**Membrane lipid species in a FabT mutant versus wild-type Streptococcus pyogenes M28 grown with Tween 80**

FabT represses the type II fatty acid synthesis (FASII) genes in streptococci. When exogenous fatty acids are available, this repression normally lets the cells rely on incorporating fatty acids taken up from outside. A FabT mutant of an M28 Streptococcus pyogenes strain and its wild-type parent were grown in THY broth with Tween 80, an oleic acid-bearing polysorbate, to mid-exponential phase. Membrane phospholipid and glycolipid species were then profiled by normal-phase liquid chromatography with mass spectrometry.

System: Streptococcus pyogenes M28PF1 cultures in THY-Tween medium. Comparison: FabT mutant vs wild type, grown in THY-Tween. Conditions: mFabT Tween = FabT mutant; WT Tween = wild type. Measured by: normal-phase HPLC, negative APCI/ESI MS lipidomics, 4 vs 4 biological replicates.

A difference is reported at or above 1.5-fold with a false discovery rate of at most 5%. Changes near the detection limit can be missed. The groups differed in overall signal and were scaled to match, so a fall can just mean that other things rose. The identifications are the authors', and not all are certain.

Of 58 compounds tested, 11 were higher and 18 lower in “mFabT Tween” than in “WT Tween”.

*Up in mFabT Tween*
DeoxCL 68:3: 29-fold; CL 70:2: 22-fold; DeoxCL 70:3: 18-fold; MGDG 36:1: 13-fold; DGDG 36:1: 13-fold; PG 36:1: 12-fold; CL 70:3: 10-fold; CL 68:2: 9.8-fold; DeoxCL 70:4: 9.2-fold; MGDG 35:1: 5.1-fold; PG 34:1: 4.9-fold.

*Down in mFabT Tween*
CL 62:2: 19-fold; DeoxCL 64:4: 13-fold; CL 64:4: 10-fold; CL 64:3: 10-fold; DeoxCL 64:3: 5.1-fold; CL 62:1: 4.8-fold; CL 64:2: 4.8-fold; CL 65:2: 3.9-fold; DeoxCL 66:5: 3.8-fold; CL 66:4: 3.6-fold; DeoxCL 66:4: 3.4-fold; CL 66:3: 3.2-fold; MGDG 32:2: 3.2-fold; PG 30:1: 3.1-fold; PG 32:2: 2.6-fold; PG 33:1: 2-fold; DeoxCL 68:5: 1.9-fold; PG 32:1: 1.8-fold.

The mutant shifts toward longer monounsaturated species, such as DeoxCL 68:3, CL 70:2, MGDG 36:1 and PG 36:1, and away from shorter or more unsaturated ones, such as CL 62:2, CL 64:4 and DeoxCL 64:4. Values are relative abundances within each sample.